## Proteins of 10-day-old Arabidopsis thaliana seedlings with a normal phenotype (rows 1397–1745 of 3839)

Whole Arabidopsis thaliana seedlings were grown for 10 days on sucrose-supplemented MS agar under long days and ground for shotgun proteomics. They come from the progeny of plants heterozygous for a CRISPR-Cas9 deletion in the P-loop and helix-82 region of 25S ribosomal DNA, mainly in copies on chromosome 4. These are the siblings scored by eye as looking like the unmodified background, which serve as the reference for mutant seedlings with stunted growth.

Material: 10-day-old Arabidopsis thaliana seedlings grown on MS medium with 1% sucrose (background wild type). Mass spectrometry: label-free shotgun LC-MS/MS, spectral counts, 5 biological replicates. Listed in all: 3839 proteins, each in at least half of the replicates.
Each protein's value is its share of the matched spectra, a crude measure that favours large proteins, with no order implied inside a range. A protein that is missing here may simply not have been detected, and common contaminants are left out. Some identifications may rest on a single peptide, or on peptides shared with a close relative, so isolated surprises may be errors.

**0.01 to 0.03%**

| Symbol | Protein name |
| --- | --- |
| AAE15 | Long-chain-fatty-acid--[acyl-carrier-protein] ligase AEE15, chloroplastic |
| AATP2 | ADP,ATP carrier protein 2, chloroplastic |
| ABCF1 | ABC transporter F family member 1 |
| ABCF3 | ABC transporter F family member 3 |
| ABCI7 | Protein ABCI7, chloroplastic |
| ACLA-1 | ATP-citrate synthase alpha chain protein 1 |
| ACS | Acetyl-coenzyme A synthetase, chloroplastic/glyoxysomal |
| ADH2 | Alcohol dehydrogenase class-3 |
| AGT2 | Alanine--glyoxylate aminotransferase 2 homolog 1, mitochondrial |
| AHB1 | Anaerobic nitrite reductase AHB1 |
| AIG2B | Protein AIG2 B |
| AKR4C10 | Aldo-keto reductase family 4 member C10 |
| ALB3 | Inner membrane protein ALBINO3, chloroplastic |
| ALDH10A9 | Aminoaldehyde dehydrogenase ALDH10A9, peroxisomal |
| ALDH6B2 | Methylmalonate-semialdehyde dehydrogenase [acylating], mitochondrial |
| ALEU | Thiol protease aleurain |
| AMPD | AMP deaminase |
| APA2 | Aspartic proteinase A2 |
| APR3 | 5'-adenylylsulfate reductase 3, chloroplastic |
| APS4 | ATP sulfurylase 4, chloroplastic |
| ARASP | Membrane metalloprotease ARASP, chloroplastic |
| ARASP2 | Probable membrane metalloprotease ARASP2, chloroplastic |
| ARGAH1 | Arginase 1, mitochondrial |
| ARL8A | ADP-ribosylation factor-like protein 8a |
| At1g01080 | RNA-binding (RRM/RBD/RNP motifs) family protein |
| AT1G03220.1 | Eukaryotic aspartyl protease family protein |
| At1g07750 | RmlC-like cupins superfamily protein |
| At1g14650 | Probable splicing factor 3A subunit 1 |
| At1g18070 | Translation elongation factor EF1A/initiation factor IF2gamma family protein |
| At1g21670 | LOCATED IN: cell wall, plant-type cell wall |
| At1g29350 | Kinase-related protein of unknown function (DUF1296) |
| At1g29660 | GDSL esterase/lipase At1g29660 |
| At1g31730 | AP-4 complex subunit epsilon |
| At1g32160 | Protein of unknown function (DUF760) |
| At1g32220 | Uncharacterized protein At1g32220, chloroplastic |
| At1g33810 | unknown protein |
| At1g43560 | Thioredoxin Y2, chloroplastic |
| At1g52730 | Transducin/WD40 repeat-like superfamily protein |
| At1g54220 | Dihydrolipoyllysine-residue acetyltransferase component 3 of pyruvate dehydrogenase complex, mitochondrial |
| At1g55890 | Small ribosomal subunit protein mS78 (rPPR3a) |
| At1g56580 | Protein of unknown function, DUF538 |
| At1g65220 | ARM repeat superfamily protein |
| At1g66680 | S-adenosyl-L-methionine-dependent methyltransferases superfamily protein |
| At1g70570 | anthranilate phosphoribosyltransferase, putative |
| At1g70820 | phosphoglucomutase, putative / glucose phosphomutase, putative |
| At1g71810 | Uncharacterized aarF domain-containing protein kinase At1g71810, chloroplastic |
| At1g76140 | Prolyl oligopeptidase family protein |
| At1g76810 | eukaryotic translation initiation factor 2 (eIF-2) family protein |
| At2g04520 | Nucleic acid-binding, OB-fold-like protein |
| AT2G18740.2 | Small nuclear ribonucleoprotein family protein |
| At2g21385 | unknown protein |
| At2g21960 | unknown protein |
| At2g24420 | DNA repair ATPase-related |
| At2g25280 | Protein MEMO1 |
| At2g26230 | Uricase |
| AT2G26740.1 | soluble epoxide hydrolase |
| At2g32520 | alpha/beta-Hydrolases superfamily protein |
| At2g33590 | NAD(P)-binding Rossmann-fold superfamily protein |
| At2g34160 | Uncharacterized protein At2g34160 |
| At2g35410 | RNA-binding (RRM/RBD/RNP motifs) family protein |
| At2g37690 | phosphoribosylaminoimidazole carboxylase, putative / AIR carboxylase, putative |
| At2g43945 | unknown protein |
| At2g47250 | Probable pre-mRNA-splicing factor ATP-dependent RNA helicase DEAH3 |
| At3g02730 | Thioredoxin F1, chloroplastic |
| At3g07320 | O-Glycosyl hydrolases family 17 protein |
| AT3G07480.1 | 2Fe-2S ferredoxin-like superfamily protein |
| AT3G07720.1 | Galactose oxidase/kelch repeat superfamily protein |
| At3g08030 | Protein of unknown function, DUF642 |
| At3g08740 | elongation factor P (EF-P) family protein |
| At3g09350 | Fes1A |
| At3g12260 | NADH dehydrogenase [ubiquinone] 1 alpha subcomplex subunit 6 |
| At3g15610 | Transducin/WD40 repeat-like superfamily protein |
| AT3G18035.1 | winged-helix DNA-binding transcription factor family protein |
| At3g23300 | Probable methyltransferase PMT1 |
| AT3G23570.1 | alpha/beta-Hydrolases superfamily protein |
| AT3G27160.1 | Ribosomal protein S21 family protein |
| At3g28270 | UPF0496 protein At3g28270 |
| AT3G48720.1 | HXXXD-type acyl-transferase family protein |
| At3g53560 | Tetratricopeptide repeat (TPR)-like superfamily protein |
| At3g54400 | Eukaryotic aspartyl protease family protein |
| AT3G55220.1 | Cleavage and polyadenylation specificity factor (CPSF) A subunit protein |
| At3g56290 | unknown protein |
| AT3G59870.1 | unknown protein |
| At3g62310 | Probable pre-mRNA-splicing factor ATP-dependent RNA helicase DEAH2 |
| At4g03200 | catalytics |
| At4g08520 | Coatomer subunit zeta-3 |
| At4g12310 | cytochrome P450, family 706, subfamily A, polypeptide 5 |
| At4g14360 | Probable methyltransferase PMT3 |
| At4g17560 | Large ribosomal subunit protein bL19cz |
| At4g24330 | Protein of unknown function (DUF1682) |
| At4g27700 | Rhodanese-like domain-containing protein 14, chloroplastic |
| At4g28780 | GDSL esterase/lipase At4g28780 |
| At4g31340 | myosin heavy chain-related |
| At4g32285 | Probable clathrin assembly protein At4g32285 |
| At4g35360 | Pantothenate kinase |
| AT4G38810.2 | Calcium-binding EF-hand family protein |
| At4g39680 | SAP domain-containing protein |
| At5g02940 | Putative ion channel POLLUX-like 1 |
| At5g03430 | phosphoadenosine phosphosulfate (PAPS) reductase family protein |
| At5g05200 | Uncharacterized aarF domain-containing protein kinase At5g05200, chloroplastic |
| At5g07340 | Calnexin homolog 2 |
| At5g12110 | Elongation factor 1-beta 1 |
| At5g12940 | Leucine-rich repeat (LRR) family protein |
| At5g13560 | unknown protein |
| At5g13980 | Probable alpha-mannosidase At5g13980 |
| At5g14910 | Heavy metal transport/detoxification superfamily protein |
| At5g16590 | Probable inactive receptor kinase At5g16590 |
| At5g35170 | Adenylate kinase 5, chloroplastic |
| At5g37475 | Translation initiation factor eIF3 subunit |
| At5g38830 | Cysteine--tRNA ligase 2, cytoplasmic |
| At5g39410 | Probable mitochondrial saccharopine dehydrogenase-like oxidoreductase At5g39410 |
| At5g39570 | Uncharacterized protein At5g39570 |
| At5g39590 | TLD-domain containing nucleolar protein |
| At5g42765 | INVOLVED IN: biological_process unknown |
| At5g43830 | Aluminium induced protein with YGL and LRDR motifs |
| AT5G44020.1 | HAD superfamily, subfamily IIIB acid phosphatase |
| At5g44720 | Molybdenum cofactor sulfurase family protein |
| At5g47030 | ATP synthase subunit delta', mitochondrial |
| At5g47190 | Large ribosomal subunit protein bL19cy |
| At5g48960 | HAD-superfamily hydrolase, subfamily IG, 5'-nucleotidase |
| At5g51830 | Probable fructokinase-7 |
| At5g54750 | Transport protein particle (TRAPP) component |
| At5g55070 | Dihydrolipoyllysine-residue succinyltransferase component of 2-oxoglutarate dehydrogenase complex 1, mitochondrial |
| At5g58490 | NAD(P)-binding Rossmann-fold superfamily protein |
| AT5G60160.1 | Zn-dependent exopeptidases superfamily protein |
| At5g61510 | GroES-like zinc-binding alcohol dehydrogenase family protein |
| At5g64250 | Aldolase-type TIM barrel family protein |
| At5g66470 | GTPase ERA-like, chloroplastic |
| BAM1 | Beta-amylase 1, chloroplastic |
| BCAT4 | Methionine aminotransferase BCAT4 |
| BCE2 | Lipoamide acyltransferase component of branched-chain alpha-keto acid dehydrogenase complex, mitochondrial |
| BETAC-AD | Beta-adaptin-like protein C |
| BGAL1 | Beta-galactosidase 1 |
| BGAL10 | Beta-galactosidase 10 |
| BGLU42 | Beta-glucosidase 42 |
| BGLU44 | Beta-glucosidase 44 |
| BIG3 | Brefeldin A-inhibited guanine nucleotide-exchange protein 3 |
| BPA1 | Binding partner of ACD11 1 |
| BXL6 | Probable beta-D-xylosidase 6 |
| CAD7 | Cinnamyl alcohol dehydrogenase 7 |
| CCD4 | Probable carotenoid cleavage dioxygenase 4, chloroplastic |
| CDKA-1 | Cyclin-dependent kinase A-1 |
| CEQORH | Chloroplast envelope quinone oxidoreductase homolog |
| CHL | Chloroplastic lipocalin |
| CLASP | CLIP-associated protein |
| CM1 | Chorismate mutase 1, chloroplastic |
| CML13 | Probable calcium-binding protein CML13 |
| CML14 | Probable calcium-binding protein CML14 |
| COR47 | Dehydrin COR47 |
| CP31B | RNA-binding protein CP31B, chloroplastic |
| CPN10 | 10 kDa chaperonin, mitochondrial |
| CSN3 | COP9 signalosome complex subunit 3 |
| CSY2 | Citrate synthase 2, peroxisomal |
| CSY3 | Citrate synthase 3, peroxisomal |
| CYN | Cyanate hydratase |
| CYP19-2 | Peptidyl-prolyl cis-trans isomerase CYP19-2 |
| CYP19-3 | Peptidyl-prolyl cis-trans isomerase CYP19-3 |
| CYP83B1 | Cytochrome P450 83B1 |
| CYSD1 | Bifunctional L-3-cyanoalanine synthase/cysteine synthase D1 |
| CYT1 | Mannose-1-phosphate guanylyltransferase 1 |
| CYTB5-B | Cytochrome b5 isoform B |
| DCD | Bifunctional D-cysteine desulfhydrase/1-aminocyclopropane-1-carboxylate deaminase, mitochondrial |
| DDI1 | Protein DNA-DAMAGE INDUCIBLE 1 |
| DEGP2 | Protease Do-like 2, chloroplastic |
| DEGP8 | Protease Do-like 8, chloroplastic |
| DELTA-OAT | Ornithine aminotransferase, mitochondrial |
| DHAR2 | Glutathione S-transferase DHAR2 |
| EGY2 | Probable zinc metalloprotease EGY2, chloroplastic |
| EIF4B3 | Eukaryotic translation initiation factor 4B3 |
| ERD10 | Dehydrin ERD10 |
| EXL2 | Protein EXORDIUM-like 2 |
| FACT | Fatty alcohol:caffeoyl-CoA acyltransferase |
| FAP1 | Fatty-acid-binding protein 1 |
| FER4 | Ferritin-4, chloroplastic |
| FLA1 | Fasciclin-like arabinogalactan protein 1 |
| FLN1 | Fructokinase-like 1, chloroplastic |
| FLR1 | Leucine-rich repeat protein FLOR 1 |
| FOLD4 | Bifunctional protein FolD 4, chloroplastic |
| FPGS1 | Folylpolyglutamate synthase |
| FPS1 | Farnesyl pyrophosphate synthase 1, mitochondrial |
| FPS2 | Farnesyl pyrophosphate synthase 2 |
| FSD1 | Superoxide dismutase [Fe] 1, chloroplastic |
| FTSH11 | ATP-dependent zinc metalloprotease FTSH 11, chloroplastic/mitochondrial |
| GAL1 | Galactokinase |
| GAMMA-ADR | AP-1 complex subunit gamma-1 |
| GDPDL1 | Glycerophosphodiester phosphodiesterase GDPDL1 |
| GLY3 | Persulfide dioxygenase ETHE1 homolog, mitochondrial |
| GPX2 | Probable glutathione peroxidase 2 |
| GRXC4 | Glutaredoxin-C4 |
| GRXS12 | Monothiol glutaredoxin-S12, chloroplastic |
| GRXS17 | Monothiol glutaredoxin-S17 |
| GUN4 | Tetrapyrrole-binding protein, chloroplastic |
| HAG2 | Histone acetyltransferase type B catalytic subunit |
| HIR3 | Hypersensitive-induced response protein 3 |
| HLB1 | Protein HLB1 |
| HOP1 | Hsp70-Hsp90 organizing protein 1 |
| HSK | Homoserine kinase |
| HSP70-16 | Heat shock 70 kDa protein 16 |
| ICDH | Peroxisomal isocitrate dehydrogenase [NADP] |
| IGPS | Indole-3-glycerol phosphate synthase, chloroplastic |
| IMPA4 | Importin subunit alpha-4 |
| IMPA6 | Importin subunit alpha-6 |
| IPP2 | Isopentenyl-diphosphate Delta-isomerase II, chloroplastic |
| ISA3 | Isoamylase 3, chloroplastic |
| ISE2 | DExH-box ATP-dependent RNA helicase DExH15 chloroplastic |
| ISPF | 2-C-methyl-D-erythritol 2,4-cyclodiphosphate synthase, chloroplastic |
| ITPK1 | Inositol-tetrakisphosphate 1-kinase 1 |
| JAL22 | Jacalin-related lectin 22 |
| KAS2 | 3-oxoacyl-[acyl-carrier-protein] synthase II, chloroplastic |
| KDSA1 | 2-dehydro-3-deoxyphosphooctonate aldolase 1 |
| KLCR1 | Protein KINESIN LIGHT CHAIN-RELATED 1 |
| LACS9 | Long chain acyl-CoA synthetase 9, chloroplastic |
| LGALDH | L-galactose dehydrogenase |
| MES2 | Methylesterase 2 |
| MFP2 | Peroxisomal fatty acid beta-oxidation multifunctional protein MFP2 |
| MIC60 | MICOS complex subunit MIC60, mitochondrial |
| MORF8 | Multiple organellar RNA editing factor 8, chloroplastic/mitochondrial |
| MOS1 | Protein MODIFIER OF SNC1 1 |
| MRS2-11 | Magnesium transporter MRS2-11, chloroplastic |
| MTN1 | 5'-methylthioadenosine nucleosidase |
| MURE | UDP-N-acetylmuramoyl-L-alanyl-D-glutamate--2,6-diaminopimelate ligase MurE homolog, chloroplastic |
| NAGK | Acetylglutamate kinase, chloroplastic |
| NCL | Sodium/calcium exchanger NCL |
| ndhM | NAD(P)H-quinone oxidoreductase subunit M, chloroplastic |
| NFS2 | Cysteine desulfurase 1, chloroplastic |
| NQR | NADPH:quinone oxidoreductase |
| NRP1 | Nodulin-related protein 1 |
| NTR1 | Thioredoxin reductase 1, mitochondrial |
| NTR2 | Thioredoxin reductase 2 |
| OEP163 | Outer envelope pore protein 16-3, chloroplastic/mitochondrial |
| OEP80 | Outer envelope protein 80, chloroplastic |
| OPR2 | 12-oxophytodienoate reductase 2 |
| OST1B | Dolichyl-diphosphooligosaccharide--protein glycosyltransferase subunit 1B |
| OST3B | Probable dolichyl-diphosphooligosaccharide--protein glycosyltransferase subunit 3B |
| OVA1 | Methionine--tRNA ligase, chloroplastic/mitochondrial |
| OVA2 | Isoleucine--tRNA ligase, chloroplastic/mitochondrial |
| OVA5 | Lysine--tRNA ligase, chloroplastic/mitochondrial |
| OVA7 | Serine--tRNA ligase, chloroplastic/mitochondrial |
| P2 | NADP-dependent alkenal double bond reductase P2 |
| PAL1 | Phenylalanine ammonia-lyase 1 |
| PAP12 | Probable plastid-lipid-associated protein 12, chloroplastic |
| PAP26 | Bifunctional purple acid phosphatase 26 |
| PAP5 | Probable plastid-lipid-associated protein 5, chloroplastic |
| PAT1 | Anthranilate phosphoribosyltransferase, chloroplastic |
| PDH-E1 BETA | Pyruvate dehydrogenase E1 component subunit beta-2, chloroplastic |
| PDIL2-3 | Protein disulfide-isomerase 2-3 |
| PDIL5-2 | Protein disulfide-isomerase 5-2 |
| PER22 | Peroxidase 22 |
| PER30 | Peroxidase 30 |
| PER31 | Peroxidase 31 |
| PER57 | Peroxidase 57 |
| PEX11D | Peroxisomal membrane protein 11D |
| PEX14 | Peroxisomal membrane protein PEX14 |
| PFP-BETA2 | Pyrophosphate--fructose 6-phosphate 1-phosphotransferase subunit beta 2 |
| PGDH3 | D-3-phosphoglycerate dehydrogenase 3, chloroplastic |
| PGIP1 | Polygalacturonase inhibitor 1 |
| PHB6 | Prohibitin-6, mitochondrial |
| PHOS32 | Universal stress protein PHOS32 |
| PIN1 | Peptidyl-prolyl cis-trans isomerase Pin1 |
| PIP | Proline iminopeptidase |
| PIP1.4 | Probable aquaporin PIP1-4 |
| PLDDELTA | Phospholipase D delta |
| PME44 | Probable pectinesterase/pectinesterase inhibitor 44 |
| PNSL1 | Photosynthetic NDH subunit of lumenal location 1, chloroplastic |
| PNSL4 | Photosynthetic NDH subunit of lumenal location 4, chloroplastic |
| PNSL5 | Photosynthetic NDH subunit of lumenal location 5, chloroplastic |
| PORC | Protochlorophyllide reductase C, chloroplastic |
| PPC3-1.2 | Probable protein phosphatase 2C 20 |
| PPD1 | PsbP domain-containing protein 1, chloroplastic |
| PPD3 | PsbP domain-containing protein 3, chloroplastic |
| PPD5 | PsbP domain-containing protein 5, chloroplastic |
| PPD6 | PsbP domain-containing protein 6, chloroplastic |
| PPOX2 | Protoporphyrinogen oxidase 2, chloroplastic/mitochondrial |
| PRF1 | Profilin-1 |
| PRF2 | Profilin-2 |
| PRP19B | Pre-mRNA-processing factor 19 homolog 2 |
| PSBP2 | Putative oxygen-evolving enhancer protein 2-2 |
| PSP | Phosphoserine phosphatase, chloroplastic |
| PTAC2 | Pentatricopeptide repeat-containing protein At1g74850, chloroplastic |
| PURA1 | Transcription factor Pur-alpha 1 |
| PVA11 | Vesicle-associated protein 1-1 |
| PVA12 | Vesicle-associated protein 1-2 |
| PYR4 | Dihydroorotase, mitochondrial |
| PYRD | Dihydroorotate dehydrogenase (quinone), mitochondrial |
| RABA1D | Ras-related protein RABA1d |
| RABA4A | Ras-related protein RABA4a |
| RABC1 | Ras-related protein RABC1 |
| RABD1 | Ras-related protein RABD1 |
| RABE1A | Ras-related protein RABE1a |
| RAD23D | Ubiquitin receptor RAD23d |
| RGP5 | Probable UDP-arabinopyranose mutase 5 |
| RH52 | DEAD-box ATP-dependent RNA helicase 52 |
| RNP1 | Heterogeneous nuclear ribonucleoprotein 1 |
| RPL10AA | Large ribosomal subunit protein uL1z |
| RPL13D | Large ribosomal subunit protein eL13x |
| RPL18C | Large ribosomal subunit protein eL18x |
| RPL19A | Large ribosomal subunit protein eL19x |
| RPL19B | Large ribosomal subunit protein eL19z |
| RPL27 | Large ribosomal subunit protein bL27c |
| RPL27C | Large ribosomal subunit protein eL27x |
| RPL7A | Large ribosomal subunit protein uL30z |
| RPP1B | Large ribosomal subunit protein P1z |
| rps15 | Small ribosomal subunit protein uS15c |
| RPS15AA | Small ribosomal subunit protein uS8z/uS8w |
| RPS16A | Small ribosomal subunit protein uS9z |
| RPS20A | Small ribosomal subunit protein uS10z/uS10x |
| RPS25B | Small ribosomal subunit protein eS25y |
| RPS25E | Small ribosomal subunit protein eS25w |
| RPS28A | Small ribosomal subunit protein eS28z/eS28y |
| rps7-A | Small ribosomal subunit protein uS7cz/uS7cy |
| S-ACP-DES1 | Stearoyl-[acyl-carrier-protein] 9-desaturase 1, chloroplastic |
| SAMC1 | S-adenosylmethionine carrier 1, chloroplastic/mitochondrial |
| SBE2.1 | 1,4-alpha-glucan-branching enzyme 2-1, chloroplastic/amyloplastic |
| SCPL42 | Serine carboxypeptidase-like 42 |
| SCPL49 | Serine carboxypeptidase-like 49 |
| SCPL8 | Serine carboxypeptidase-like 8 |
| SDH2-2 | Succinate dehydrogenase [ubiquinone] iron-sulfur subunit 2, mitochondrial |
| SEC23F | Protein transport protein SEC23 F |
| SEC24A | Protein transport protein SEC24 A |
| SFR2 | Galactolipid galactosyltransferase SFR2, chloroplastic |
| SLY1 | SEC1 family transport protein SLY1 |
| SNF4 | Sucrose nonfermenting 4-like protein |
| SOT18 | Cytosolic sulfotransferase 18 |
| SPPA | Serine protease SPPA, chloroplastic |
| STL2P | SEC12-like protein 2 |
| STR2 | Thiosulfate/3-mercaptopyruvate sulfurtransferase 2 |
| SYP132 | Syntaxin-132 |
| SYP71 | Syntaxin-71 |
| TEB | Protein TEEBE |
| TGG5 | Myrosinase 5 |
| TIC22 | Protein TIC 22, chloroplastic |
| TIF3K1 | Eukaryotic translation initiation factor 3 subunit K |
| TMN12 | Transmembrane 9 superfamily member 12 |
| TOC33 | Translocase of chloroplast 33, chloroplastic |
| TOM20-2 | Mitochondrial import receptor subunit TOM20-2 |
| UBC35 | Ubiquitin-conjugating enzyme E2 35 |
| UCR1-1 | Cytochrome b-c1 complex subunit Rieske-1, mitochondrial |
| UGGT | UDP-glucose:glycoprotein glucosyltransferase |
| UGT71B1 | UDP-glycosyltransferase 71B1 |
| UGT71B7 | UDP-glycosyltransferase 71B7 |
| UGT75C1 | UDP-glycosyltransferase 75C1 |
| UGT79B2 | UDP-glycosyltransferase 79B2 |
| UGT85A2 | UDP-glycosyltransferase 85A2 |
| UKL1 | Uridine/cytidine kinase UKL1, chloroplastic |
| UVR8 | Ultraviolet-B receptor UVR8 |
| VCR | Varicose-related protein |
| WHY1 | Single-stranded DNA-binding protein WHY1, chloroplastic |
| XK2 | Xylulose kinase 2 |
| YBEY | Endoribonuclease YBEY, chloroplastic |